## TESK1 – Dual specificity testis-specific protein kinase 1 in Homo sapiens [Q15569]

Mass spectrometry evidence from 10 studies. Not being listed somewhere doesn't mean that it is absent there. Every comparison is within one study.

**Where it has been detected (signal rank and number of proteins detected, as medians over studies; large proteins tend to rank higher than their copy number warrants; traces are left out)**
* adrenal gland [rank 1600 of 6300 (1 study)]
* 2-cell embryo [rank 2300 of 6100 (1 study)]
* blastocyst [rank 2700 of 5800 (1 study)]
* germinal vesicle oocytes [rank 3600 of 6000 (1 study)]
* Merkel cell carcinoma xenograft tumor (Homo sapiens with Mus musculus) [rank 7400 of 11000 (1 study)]

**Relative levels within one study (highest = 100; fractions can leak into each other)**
* MDA-MB-453 cells 100, MDA-MB-468 cells 92, SUM185PE cells 81, HCC2157 cells 64, down to MDA-MB-231 cells 40

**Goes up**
* erdafitinib-resistant vs parental, in human JMSU1 bladder cancer cells: quantified only in resistant (n=3)

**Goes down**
* iPSC 201B7 vs parental dermal fibroblasts, in human induced pluripotent stem cells 201B7 vs human dermal fibroblasts HDF1388 in culture: quantified only in Fibroblasts (n=3)
* 10 µM TBBPA vs DMSO (8 days), in in vitro differentiated human SGBS adipocytes: 2.2× (n=4)

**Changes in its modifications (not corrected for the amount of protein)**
* S437 phosphorylation (Q15569): 10% serum (10 min) vs untreated, in human cardiac myocytes (HCM) in culture: 2.7× higher (n=4)
* S437 phosphorylation (Q15569): kinase-dead DYRK1A(K188R)-SFB vs wild-type DYRK1A-SFB overexpression, in human RPE-1 retinal pigment epithelial cells: 1.6× higher (n=4)
* S437 and/or S441 phosphorylation (Q15569): cisplatin for 24 h vs untreated, V5 control cells, in human OVCAR5 ovarian cancer cells: 1.8× higher (n=4)
* S437 and/or S441 phosphorylation (Q15569): cisplatin for 24 h vs untreated, V5-CT45 cells, in human OVCAR5 ovarian cancer cells: 1.9× higher (n=4)
* S441 phosphorylation (Q15569): 10% serum (10 min) vs untreated, in human cardiac myocytes (HCM) in culture: 2.7× higher (n=4)